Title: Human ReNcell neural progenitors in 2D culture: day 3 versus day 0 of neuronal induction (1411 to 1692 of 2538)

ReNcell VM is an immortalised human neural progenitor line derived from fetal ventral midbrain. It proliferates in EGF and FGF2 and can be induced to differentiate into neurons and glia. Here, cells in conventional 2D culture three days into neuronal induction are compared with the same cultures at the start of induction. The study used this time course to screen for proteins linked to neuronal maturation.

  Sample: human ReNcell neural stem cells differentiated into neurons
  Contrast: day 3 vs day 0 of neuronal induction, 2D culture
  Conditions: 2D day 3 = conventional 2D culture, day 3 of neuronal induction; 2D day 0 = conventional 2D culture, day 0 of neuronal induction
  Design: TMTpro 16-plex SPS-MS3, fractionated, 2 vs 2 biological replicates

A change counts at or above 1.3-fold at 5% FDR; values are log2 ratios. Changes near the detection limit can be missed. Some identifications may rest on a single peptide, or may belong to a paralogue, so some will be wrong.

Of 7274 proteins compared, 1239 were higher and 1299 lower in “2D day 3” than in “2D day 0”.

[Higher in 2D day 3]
  CLYBL, Citramalyl-CoA lyase, mitochondrial [+0.8, 2/2 agree]
  HDHD2, Haloacid dehalogenase-like hydrolase domain-containing protein 2 [+0.8, 2/2 agree]
  TMCC3, Transmembrane and coiled-coil domain protein 3 [+0.8, 2/2 agree]
  FEZ1, Fasciculation and elongation protein zeta-1 [+0.8, 2/2 agree]
  CASP3, Caspase-3 [+0.8, 2/2 agree]
  DPYSL2, Dihydropyrimidinase-related protein 2 [+0.8, 2/2 agree]
  PBX1, Pre-B-cell leukemia transcription factor 1 [+0.8, 2/2 agree]
  CHCHD6, MICOS complex subunit MIC25 [+0.8, 2/2 agree]
  ACOX1, Peroxisomal acyl-coenzyme A oxidase 1 [+0.8, 2/2 agree]
  PLEKHA7, Pleckstrin homology domain-containing family A member 7 [+0.8, 2/2 agree]
  RCN2, Reticulocalbin-2 [+0.8, 2/2 agree]
  CDK19, Cyclin-dependent kinase 19 [+0.8, 2/2 agree]
  AGPAT4, 1-acyl-sn-glycerol-3-phosphate acyltransferase delta [+0.8, 2/2 agree]
  MYORG, Myogenesis-regulating glycosidase [+0.8, 2/2 agree]
  GPC6, Glypican-6 [+0.8, 2/2 agree]
  NECTIN2, Nectin-2 [+0.8, 2/2 agree]
  GNB1, Guanine nucleotide-binding protein G(I)/G(S)/G(T) subunit beta-1 [+0.8, 2/2 agree]
  TOM1, Target of Myb1 membrane trafficking protein [+0.8, 2/2 agree]
  TEP1, Telomerase protein component 1 [+0.8, 2/2 agree]
  GYG2, Glycogenin-2 [+0.8, 2/2 agree]
  HNMT, Histamine N-methyltransferase [+0.8, 2/2 agree]
  LAMP1, Lysosome-associated membrane glycoprotein 1 [+0.8, 2/2 agree]
  MAN2B1, Lysosomal alpha-mannosidase [+0.8, 2/2 agree]
  CRISPLD1, Cysteine-rich secretory protein LCCL domain-containing 1 [+0.8, 2/2 agree]
  OSBPL1A, Oxysterol-binding protein-related protein 1 [+0.8, 2/2 agree]
  SDSL, Serine dehydratase-like [+0.8, 2/2 agree]
  ANKIB1, Ankyrin repeat and IBR domain-containing protein 1 [+0.8, 2/2 agree]
  PLBD2, Putative phospholipase B-like 2 [+0.8, 2/2 agree]
  DENND5B, DENN domain-containing protein 5B [+0.8, 2/2 agree]
  CTNNA1, Catenin alpha-1 [+0.8, 2/2 agree]
  MVP, Major vault protein [+0.8, 2/2 agree]
  ITM2C, Integral membrane protein 2C [+0.8, 2/2 agree]
  IFT27, Intraflagellar transport protein 27 homolog [+0.8, 2/2 agree]
  RIGI, Antiviral innate immune response receptor RIG-I [+0.7, 2/2 agree]
  GNPTG, N-acetylglucosamine-1-phosphotransferase subunit gamma [+0.7, 2/2 agree]
  SYNM, Synemin [+0.7, 2/2 agree]
  MAPK7, Mitogen-activated protein kinase 7 [+0.7, 2/2 agree]
  CAT, Catalase [+0.7, 2/2 agree]
  NEDD4L, E3 ubiquitin-protein ligase NEDD4-like [+0.7, 2/2 agree]
  NAXE, NAD(P)H-hydrate epimerase [+0.7, 2/2 agree]
  RGS20, Regulator of G-protein signaling 20 [+0.7, 2/2 agree]
  MVB12B, Multivesicular body subunit 12B [+0.7, 2/2 agree]
  ELAC1, Zinc phosphodiesterase ELAC protein 1 [+0.7, 2/2 agree]
  POLB, DNA polymerase beta [+0.7, 2/2 agree]
  NOVA2, RNA-binding protein Nova-2 [+0.7, 2/2 agree]
  PURA, Transcriptional activator protein Pur-alpha [+0.7, 2/2 agree]
  DST, Dystonin [+0.7, 2/2 agree]
  GRN, Progranulin [+0.7, 2/2 agree]
  IFT80, Intraflagellar transport protein 80 homolog [+0.7, 2/2 agree]
  ZFP36L1, mRNA decay activator protein ZFP36L1 [+0.7, 2/2 agree]
  DNAJB5, DnaJ homolog subfamily B member 5 [+0.7, 2/2 agree]
  ZFYVE27, Protrudin [+0.7, 2/2 agree]
  CTSD, Cathepsin D [+0.7, 2/2 agree]
  PECR, Peroxisomal trans-2-enoyl-CoA reductase [+0.7, 2/2 agree]
  FCSK, L-fucose kinase [+0.7, 2/2 agree]
  SPATA20, Spermatogenesis-associated protein 20 [+0.7, 2/2 agree]
  ANTXR2, Anthrax toxin receptor 2 [+0.7, 2/2 agree]
  EVI5, Ecotropic viral integration site 5 protein homolog [+0.7, 2/2 agree]
  CELSR1, Cadherin EGF LAG seven-pass G-type receptor 1 [+0.7, 2/2 agree]
  UTRN, Utrophin [+0.7, 2/2 agree]
  DHTKD1, 2-oxoadipate dehydrogenase complex component E1 [+0.7, 2/2 agree]
  GRIK3, Glutamate receptor ionotropic, kainate 3 [+0.7, 2/2 agree]
  CRPPA, D-ribitol-5-phosphate cytidylyltransferase [+0.7, 2/2 agree]
  PPM1L, Protein phosphatase 1L [+0.7, 2/2 agree]
  FAM120C, Constitutive coactivator of PPAR-gamma-like protein 2 [+0.7, 2/2 agree]
  ANO6, Anoctamin-6 [+0.7, 2/2 agree]
  PRAF2, PRA1 family protein 2 [+0.7, 2/2 agree]
  STX4, Syntaxin-4 [+0.7, 2/2 agree]
  APOBEC3F, DNA dC->dU-editing enzyme APOBEC-3F [+0.7, 2/2 agree]
  PPP1R12B, Protein phosphatase 1 regulatory subunit 12B [+0.7, 2/2 agree]
  TBC1D10A, TBC1 domain family member 10A [+0.7, 2/2 agree]
  MAN2C1, Alpha-mannosidase 2C1 [+0.7, 2/2 agree]
  FOXO3, Forkhead box protein O3 [+0.7, 2/2 agree]
  SPA17, Sperm surface protein Sp17 [+0.7, 2/2 agree]
  ITPR2, Inositol 1,4,5-trisphosphate-gated calcium channel ITPR2 [+0.7, 2/2 agree]
  NMT2, Glycylpeptide N-tetradecanoyltransferase 2 [+0.7, 2/2 agree]
  Mgu, Uroporphyrinogen-III synthase [+0.7, 2/2 agree]
  CDH2, Cadherin-2 [+0.7, 2/2 agree]
  EMD, Emerin [+0.7, 2/2 agree]
  ACBD5, Acyl-CoA-binding domain-containing protein 5 [+0.7, 2/2 agree]
  INA, Alpha-internexin [+0.7, 2/2 agree]
  NHERF1, Na(+)/H(+) exchange regulatory cofactor NHE-RF1 [+0.7, 2/2 agree]
  MTUS1, Microtubule-associated tumor suppressor 1 [+0.7, 2/2 agree]
  INPPL1, Phosphatidylinositol 3,4,5-trisphosphate 5-phosphatase 2 [+0.7, 2/2 agree]
  HSPB8, Heat shock protein beta-8 [+0.7, 2/2 agree]
  CCDC136, Coiled-coil domain-containing protein 136 [+0.7, 2/2 agree]
  NEK9, Serine/threonine-protein kinase Nek9 [+0.7, 2/2 agree]
  LRRCC1, Leucine-rich repeat and coiled-coil domain-containing protein 1 [+0.7, 2/2 agree]
  LIPG, Endothelial lipase [+0.7, 2/2 agree]
  ELMO1, Engulfment and cell motility protein 1 [+0.7, 2/2 agree]
  ERMP1, Endoplasmic reticulum metallopeptidase 1 [+0.7, 2/2 agree]
  HMGCL, Hydroxymethylglutaryl-CoA lyase, mitochondrial [+0.7, 2/2 agree]
  KIF1A, Kinesin-like protein KIF1A [+0.7, 2/2 agree]
  SPTBN1, Spectrin beta chain, non-erythrocytic 1 [+0.7, 2/2 agree]
  SLC38A10, Solute carrier family 38 member 10 [+0.7, 2/2 agree]
  SLC35E2B, Solute carrier family 35 member E2B [+0.7, 2/2 agree]
  WIPI2, WD repeat domain phosphoinositide-interacting protein 2 [+0.7, 2/2 agree]
  GSN, Gelsolin [+0.7, 2/2 agree]
  PCIF1, mRNA (2'-O-methyladenosine-N(6)-)-methyltransferase [+0.7, 2/2 agree]
  ZBTB20, Zinc finger and BTB domain-containing protein 20 [+0.7, 2/2 agree]
  AUTS2, Autism susceptibility gene 2 protein [+0.7, 2/2 agree]
  ARB2A, Cotranscriptional regulator ARB2A [+0.7, 2/2 agree]
  EPN2, Epsin-2 [+0.7, 2/2 agree]
  PDLIM3, PDZ and LIM domain protein 3 [+0.7, 2/2 agree]
  CASP1, Caspase-1 [+0.7, 2/2 agree]
  CNNM2, Metal transporter CNNM2 [+0.7, 2/2 agree]
  SCRIB, Protein scribble homolog [+0.7, 2/2 agree]
  PDZD8, PDZ domain-containing protein 8 [+0.7, 2/2 agree]
  SNX15, Sorting nexin-15 [+0.7, 2/2 agree]
  BCKDHB, 2-oxoisovalerate dehydrogenase subunit beta, mitochondrial [+0.7, 2/2 agree]
  MYEF2, Myelin expression factor 2 [+0.7, 2/2 agree]
  PACS2, Phosphofurin acidic cluster sorting protein 2 [+0.7, 2/2 agree]
  ARHGAP32, Rho GTPase-activating protein 32 [+0.7, 2/2 agree]
  POTEJ, POTE ankyrin domain family member J [+0.7, 2/2 agree]
  MICAL1, [F-actin]-monooxygenase MICAL1 [+0.7, 2/2 agree]
  SNX29, Sorting nexin-29 [+0.7, 2/2 agree]
  RNF170, E3 ubiquitin-protein ligase RNF170 [+0.7, 2/2 agree]
  CCDC127, Coiled-coil domain-containing protein 127 [+0.7, 2/2 agree]
  BAIAP2, BAR/IMD domain-containing adapter protein 2 [+0.7, 2/2 agree]
  TSC1, Hamartin [+0.7, 2/2 agree]
  RLBP1, Retinaldehyde-binding protein 1 [+0.7, 2/2 agree]
  SENP8, Sentrin-specific protease 8 [+0.7, 2/2 agree]
  ALDH5A1, Succinate-semialdehyde dehydrogenase, mitochondrial [+0.7, 2/2 agree]
  IFT140, Intraflagellar transport protein 140 homolog [+0.7, 2/2 agree]
  ASAP3, Arf-GAP with SH3 domain, ANK repeat and PH domain-containing protein 3 [+0.7, 2/2 agree]
  MACROH2A2, Core histone macro-H2A.2 [+0.7, 2/2 agree]
  PEX10, Peroxisome biogenesis factor 10 [+0.7, 2/2 agree]
  RNASET2, Ribonuclease T2 [+0.7, 2/2 agree]
  H3-3A, Histone H3.3 [+0.7, 2/2 agree]
  IGF1R, Insulin-like growth factor 1 receptor [+0.7, 2/2 agree]
  KIF21A, Kinesin-like protein KIF21A [+0.7, 2/2 agree]
  ZEB2, Zinc finger E-box-binding homeobox 2 [+0.7, 2/2 agree]
  KCTD18, BTB/POZ domain-containing protein KCTD18 [+0.7, 2/2 agree]
  AMOTL2, Angiomotin-like protein 2 [+0.7, 2/2 agree]
  GLTP, Glycolipid transfer protein [+0.7, 2/2 agree]
  MDM1, Nuclear protein MDM1 [+0.7, 2/2 agree]
  ZNF608, Zinc finger protein 608 [+0.7, 2/2 agree]
  ZC2HC1A, Zinc finger C2HC domain-containing protein 1A [+0.7, 2/2 agree]
  WDR20, WD repeat-containing protein 20 [+0.7, 2/2 agree]
  BCR, Breakpoint cluster region protein [+0.7, 2/2 agree]
  IRAK4, Interleukin-1 receptor-associated kinase 4 [+0.7, 2/2 agree]

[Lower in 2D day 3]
  DNLZ, DNL-type zinc finger protein [-0.7, 2/2 agree]
  CHEK2, Serine/threonine-protein kinase Chk2 [-0.7, 2/2 agree]
  RPS19BP1, Active regulator of SIRT1 [-0.7, 2/2 agree]
  IPO4, Importin-4 [-0.7, 2/2 agree]
  CEBPZ, CCAAT/enhancer-binding protein zeta [-0.7, 2/2 agree]
  LUC7L, Putative RNA-binding protein Luc7-like 1 [-0.7, 2/2 agree]
  RUNX1, Runt-related transcription factor 1 [-0.7, 2/2 agree]
  NT5E, 5'-nucleotidase [-0.7, 2/2 agree]
  EIF4G1, Eukaryotic translation initiation factor 4 gamma 1 [-0.7, 2/2 agree]
  PA2G4, Proliferation-associated protein 2G4 [-0.7, 2/2 agree]
  CHML, Rab proteins geranylgeranyltransferase component A 2 [-0.7, 2/2 agree]
  GGA2, ADP-ribosylation factor-binding protein GGA2 [-0.7, 2/2 agree]
  TWSG1, Twisted gastrulation protein homolog 1 [-0.7, 2/2 agree]
  CD46, Membrane cofactor protein [-0.7, 2/2 agree]
  NOL10, Nucleolar protein 10 [-0.7, 2/2 agree]
  IDE, Insulin-degrading enzyme [-0.7, 2/2 agree]
  ISY1, Pre-mRNA-splicing factor ISY1 homolog [-0.7, 2/2 agree]
  NRBF2, Nuclear receptor-binding factor 2 [-0.7, 2/2 agree]
  PNP, Purine nucleoside phosphorylase [-0.7, 2/2 agree]
  ZNHIT2, Zinc finger HIT domain-containing protein 2 [-0.7, 2/2 agree]
  AHSA1, Activator of 90 kDa heat shock protein ATPase homolog 1 [-0.7, 2/2 agree]
  DUSP16, Dual specificity protein phosphatase 16 [-0.7, 2/2 agree]
  TSEN2, tRNA-splicing endonuclease subunit Sen2 [-0.7, 2/2 agree]
  EIF5, Eukaryotic translation initiation factor 5 [-0.7, 2/2 agree]
  GPN1, GPN-loop GTPase 1 [-0.7, 2/2 agree]
  DCP1A, mRNA-decapping enzyme 1A [-0.7, 2/2 agree]
  RPAP3, RNA polymerase II-associated protein 3 [-0.7, 2/2 agree]
  CDC27, Cell division cycle protein 27 homolog [-0.7, 2/2 agree]
  MYCBP, c-Myc-binding protein [-0.7, 2/2 agree]
  THADA, tRNA (32-2'-O)-methyltransferase regulator THADA [-0.7, 2/2 agree]
  SMYD2, N-lysine methyltransferase SMYD2 [-0.7, 2/2 agree]
  RNF181, E3 ubiquitin-protein ligase RNF181 [-0.7, 2/2 agree]
  JPT2, Jupiter microtubule associated homolog 2 [-0.7, 2/2 agree]
  PM20D2, Xaa-Arg dipeptidase [-0.7, 2/2 agree]
  DSN1, Kinetochore-associated protein DSN1 homolog [-0.7, 2/2 agree]
  NAAA, N-acylethanolamine-hydrolyzing acid amidase [-0.7, 2/2 agree]
  PRMT7, Protein arginine N-methyltransferase 7 [-0.7, 2/2 agree]
  DDX31, ATP-dependent DNA helicase DDX31 [-0.7, 2/2 agree]
  TRIM32, E3 ubiquitin-protein ligase TRIM32 [-0.7, 2/2 agree]
  FERMT1, Fermitin family homolog 1 [-0.7, 2/2 agree]
  TYW1, S-adenosyl-L-methionine-dependent tRNA 4-demethylwyosine synthase TYW1 [-0.7, 2/2 agree]
  ISCA1, Iron-sulfur cluster assembly 1 homolog, mitochondrial [-0.7, 2/2 agree]
  NUDC, Nuclear migration protein nudC [-0.7, 2/2 agree]
  SPATS2L, SPATS2-like protein [-0.7, 2/2 agree]
  PSMG1, Proteasome assembly chaperone 1 [-0.7, 2/2 agree]
  PTPRC, Receptor-type tyrosine-protein phosphatase C [-0.7, 2/2 agree]
  DAXX, Death domain-associated protein 6 [-0.7, 2/2 agree]
  PPID, Peptidyl-prolyl cis-trans isomerase D [-0.7, 2/2 agree]
  TYSND1, Peroxisomal leader peptide-processing protease [-0.7, 2/2 agree]
  PRMT1, Protein arginine N-methyltransferase 1 [-0.7, 2/2 agree]
  CDC40, Pre-mRNA-processing factor 17 [-0.7, 2/2 agree]
  NFRKB, Nuclear factor related to kappa-B-binding protein [-0.7, 2/2 agree]
  DENND11, DENN domain-containing protein 11 [-0.7, 2/2 agree]
  NAT10, RNA cytidine acetyltransferase [-0.7, 2/2 agree]
  ORC2, Origin recognition complex subunit 2 [-0.7, 2/2 agree]
  CEP131, Centrosomal protein of 131 kDa [-0.7, 2/2 agree]
  TRIP13, Pachytene checkpoint protein 2 homolog [-0.7, 2/2 agree]
  MGA, MAX gene-associated protein [-0.7, 2/2 agree]
  LYAR, Cell growth-regulating nucleolar protein [-0.7, 2/2 agree]
  GATB, Glutamyl-tRNA(Gln) amidotransferase subunit B, mitochondrial [-0.7, 2/2 agree]
  BRIX1, Ribosome biogenesis protein BRX1 homolog [-0.7, 2/2 agree]
  ITGA3, Integrin alpha-3 [-0.7, 2/2 agree]
  UTP23, rRNA-processing protein UTP23 homolog [-0.7, 2/2 agree]
  LRWD1, Leucine-rich repeat and WD repeat-containing protein 1 [-0.7, 2/2 agree]
  REXO4, RNA exonuclease 4 [-0.7, 2/2 agree]
  MTG2, Mitochondrial ribosome-associated GTPase 2 [-0.7, 2/2 agree]
  DCAF12, DDB1- and CUL4-associated factor 12 [-0.7, 2/2 agree]
  CRYBG1, Beta/gamma crystallin domain-containing protein 1 [-0.7, 2/2 agree]
  CHORDC1, Cysteine and histidine-rich domain-containing protein 1 [-0.7, 2/2 agree]
  PPM1G, Protein phosphatase 1G [-0.7, 2/2 agree]
  ZNF281, Zinc finger protein 281 [-0.7, 2/2 agree]
  PDCD5, Programmed cell death protein 5 [-0.7, 2/2 agree]
  NRDC, Nardilysin [-0.7, 2/2 agree]
  KRI1, Protein KRI1 homolog [-0.7, 2/2 agree]
  SIRPA, Tyrosine-protein phosphatase non-receptor type substrate 1 [-0.7, 2/2 agree]
  SRSF8, Serine/arginine-rich splicing factor 8 [-0.7, 2/2 agree]
  CDK7, Cyclin-dependent kinase 7 [-0.7, 2/2 agree]
  ZMYM1, Zinc finger MYM-type protein 1 [-0.7, 2/2 agree]
  FKBP11, Peptidyl-prolyl cis-trans isomerase FKBP11 [-0.7, 2/2 agree]
  GEMIN2, Gem-associated protein 2 [-0.7, 2/2 agree]
  CCDC12, Coiled-coil domain-containing protein 12 [-0.7, 2/2 agree]
  PI4K2B, Phosphatidylinositol 4-kinase type 2-beta [-0.7, 2/2 agree]
  NSMCE1, Non-structural maintenance of chromosomes element 1 homolog [-0.7, 2/2 agree]
  ACBD6, Acyl-CoA-binding domain-containing protein 6 [-0.7, 2/2 agree]
  TNIP1, TNFAIP3-interacting protein 1 [-0.7, 2/2 agree]
  MIER3, Mesoderm induction early response protein 3 [-0.7, 2/2 agree]
  NDUFAF3, NADH dehydrogenase [ubiquinone] 1 alpha subcomplex assembly factor 3 [-0.7, 2/2 agree]
  KANK2, KN motif and ankyrin repeat domain-containing protein 2 [-0.7, 2/2 agree]
  RFC1, Replication factor C subunit 1 [-0.7, 2/2 agree]
  UTP20, Small subunit processome component 20 homolog [-0.7, 2/2 agree]
  PRRC2B, Protein PRRC2B [-0.7, 2/2 agree]
  AKT1S1, Proline-rich AKT1 substrate 1 [-0.7, 2/2 agree]
  MCOLN3, Mucolipin-3 [-0.7, 2/2 agree]
  USP10, Ubiquitin carboxyl-terminal hydrolase 10 [-0.7, 2/2 agree]
  PEAK1, Inactive tyrosine-protein kinase PEAK1 [-0.7, 2/2 agree]
  ABCF2, ATP-binding cassette sub-family F member 2 [-0.7, 2/2 agree]
  MSANTD4, Myb/SANT-like DNA-binding domain-containing protein 4 [-0.7, 2/2 agree]
  MEF2D, Myocyte-specific enhancer factor 2D [-0.7, 2/2 agree]
  OBSL1, Obscurin-like protein 1 [-0.7, 2/2 agree]
  PDCD11, Protein RRP5 homolog [-0.6, 2/2 agree]
  CTPS1, CTP synthase 1 [-0.6, 2/2 agree]
  SLC26A2, Sulfate transporter [-0.6, 2/2 agree]
  NAP1L1, Nucleosome assembly protein 1-like 1 [-0.6, 2/2 agree]
  MYOF, Myoferlin [-0.6, 2/2 agree]
  TXNL4A, Thioredoxin-like protein 4A [-0.6, 2/2 agree]
  SIRT1, NAD-dependent protein deacetylase sirtuin-1 [-0.6, 2/2 agree]
  ZNF622, Cytoplasmic 60S subunit biogenesis factor ZNF622 [-0.6, 2/2 agree]
  PDK1, [Pyruvate dehydrogenase (acetyl-transferring)] kinase isozyme 1, mitochondrial [-0.6, 2/2 agree]
  ATXN2L, Ataxin-2-like protein [-0.6, 2/2 agree]
  MKLN1, Muskelin [-0.6, 2/2 agree]
  MED15, Mediator of RNA polymerase II transcription subunit 15 [-0.6, 2/2 agree]
  TRMT1, tRNA (guanine(26)-N(2))-dimethyltransferase [-0.6, 2/2 agree]
  EIF3F, Eukaryotic translation initiation factor 3 subunit F [-0.6, 2/2 agree]
  DHX30, ATP-dependent RNA helicase DHX30 [-0.6, 2/2 agree]
  MAD2L2, Mitotic spindle assembly checkpoint protein MAD2B [-0.6, 2/2 agree]
  EEF2, Elongation factor 2 [-0.6, 2/2 agree]
  NCL, Nucleolin [-0.6, 2/2 agree]
  CPSF3, Cleavage and polyadenylation specificity factor subunit 3 [-0.6, 2/2 agree]
  CASP8, Caspase-8 [-0.6, 2/2 agree]
  LZTS2, Leucine zipper putative tumor suppressor 2 [-0.6, 2/2 agree]
  GSKIP, GSK3B-interacting protein [-0.6, 2/2 agree]
  ING5, Inhibitor of growth protein 5 [-0.6, 2/2 agree]
  BAG4, BAG family molecular chaperone regulator 4 [-0.6, 2/2 agree]
  KIAA1671, Uncharacterized protein KIAA1671 [-0.6, 2/2 agree]
  RBM6, RNA-binding protein 6 [-0.6, 2/2 agree]
  EOGT, EGF domain-specific O-linked N-acetylglucosamine transferase [-0.6, 2/2 agree]
  EIF4B, Eukaryotic translation initiation factor 4B [-0.6, 2/2 agree]
  PCM1, Pericentriolar material 1 protein [-0.6, 2/2 agree]
  CCT8, T-complex protein 1 subunit theta [-0.6, 2/2 agree]
  CFAP298, Cilia- and flagella-associated protein 298 [-0.6, 2/2 agree]
  KCTD16, BTB/POZ domain-containing protein KCTD16 [-0.6, 2/2 agree]
  SUPT16H, FACT complex subunit SPT16 [-0.6, 2/2 agree]
  URB1, Nucleolar pre-ribosomal-associated protein 1 [-0.6, 2/2 agree]
  PXN, Paxillin [-0.6, 2/2 agree]
  TDP2, Tyrosyl-DNA phosphodiesterase 2 [-0.6, 2/2 agree]
  OR4K3, Olfactory receptor 4K3 [-0.6, 2/2 agree]
  NUDCD1, NudC domain-containing protein 1 [-0.6, 2/2 agree]
  HNRNPAB, Heterogeneous nuclear ribonucleoprotein A/B [-0.6, 2/2 agree]
  FRG1, Protein FRG1 [-0.6, 2/2 agree]
  HSP90AB1, Heat shock protein HSP 90-beta [-0.6, 2/2 agree]
  IPO5, Importin-5 [-0.6, 2/2 agree]